# TG 16:0_18:2_22:6

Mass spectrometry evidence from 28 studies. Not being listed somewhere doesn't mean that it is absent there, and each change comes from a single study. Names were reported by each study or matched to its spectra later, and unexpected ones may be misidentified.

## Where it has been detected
• liver (Mus musculus)	6 studies
• brain (Mus musculus)	2 studies
• blood plasma (Mus musculus)	2 studies
• blood serum (Mus musculus)	2 studies
• basal ganglia (Mus musculus)	2 studies
• cerebellum (Mus musculus)	2 studies
• cerebral cortex (Mus musculus)	2 studies
• hippocampus (Mus musculus)	2 studies
• hypothalamus (Mus musculus)	2 studies
• medulla (Mus musculus)	2 studies
• midbrain (Mus musculus)	2 studies
• olfactory bulb (Mus musculus)	2 studies
• pons (Mus musculus)	2 studies
• thalamus (Mus musculus)	2 studies
• CD4+ T cells (Homo sapiens)	1 study
• breast milk (Homo sapiens)	1 study
• blood serum (Homo sapiens)	1 study
• bone (Homo sapiens)	1 study
• U2OS cells (Homo sapiens)	1 study
• MIA PaCa-2 cells (Homo sapiens)	1 study
• PANC-1 cells (Homo sapiens)	1 study
• adrenal gland (Mus musculus)	1 study
• brown adipose tissue (Mus musculus)	1 study
• eye (Mus musculus)	1 study
• kidney (Mus musculus)	1 study
• skeletal muscle (Mus musculus)	1 study
• small intestine (Mus musculus)	1 study
• white adipose tissue (Mus musculus)	1 study
• retina (Mus musculus)	1 study
• ear skin (Mus musculus)	1 study
• lung (Mus musculus)	1 study
• lung (Mus musculus with Mycobacterium tuberculosis)	1 study
• adipose tissue (Mus musculus)	1 study
• inguinal adipose tissue (Mus musculus)	1 study
• perigonadal adipose tissue (Mus musculus)	1 study
• heart (Mus musculus)	1 study
• bone marrow myeloid cells (Mus musculus)	1 study
• liver tumor (Mus musculus)	1 study
• pancreatic tumor cancer cells (Mus musculus)	1 study
• hippocampus (Rattus norvegicus)	1 study
• gastrocnemius muscle (Rattus norvegicus)	1 study
• heart (Rattus norvegicus)	1 study
• kidney (Rattus norvegicus)	1 study
• liver (Rattus norvegicus)	1 study

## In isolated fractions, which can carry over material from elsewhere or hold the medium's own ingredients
• heart, mitochondria (Mus musculus)	1 study
• blood plasma, lipoprotein fractions (Mus musculus)	1 study

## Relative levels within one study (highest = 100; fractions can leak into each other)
• Mus musculus: hypothalamus 100, medulla 81, olfactory bulb 80, basal ganglia 74, down to thalamus 42

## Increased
• mFOLFIRINOX for 24 h vs vehicle, in human MiaPaCa-2 pancreatic cancer cells: 6.4-fold (n=3)
• dimerizer (8 h) vs untreated, in human U2OS osteosarcoma cells expressing Dmr-PERK: 1.9-fold (n=3)
• dimerizer (24 h) vs untreated, in human U2OS osteosarcoma cells expressing Dmr-PERK: 3.3-fold (n=3)

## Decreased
• deoxycholic acid in drinking water vs plain water, both on chow diet, in serum of adult male C57BL/6 mice: 1.7-fold (n=11)
• Fads2 knockout vs wild type, in brown adipose tissue of 8-10 week old male C57BL/6J mice: 2.1-fold (n=3)
• Spade vs wild type at 8 weeks, in ear skin of mice at 8 weeks of age: 2.1-fold (n=4)
• Spade vs wild type at 10 weeks, in ear skin of mice at 10 weeks of age: 2.5-fold (n=3)
• Fads2 knockout vs wild type, in liver of 8-10 week old male C57BL/6J mice: 2.7-fold (n=3)
• 12 weeks after Mycobacterium tuberculosis infection vs uninfected, in lung of adult female BALB/c mice: 2.1-fold (n=5)